== Protein arginine N-methyltransferase 5 (RBM23) in Sus scrofa [A0A8D0I9E7] ==

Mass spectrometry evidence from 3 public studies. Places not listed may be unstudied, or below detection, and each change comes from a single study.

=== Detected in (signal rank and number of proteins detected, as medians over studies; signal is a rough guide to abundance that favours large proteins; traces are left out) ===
* pituitary gland; no. 860 of 6400 (1 study)
* pancreatic ductal organoids; no. 1300 of 8300 (1 study)
* pancreas; no. 4600 of 6900 (1 study)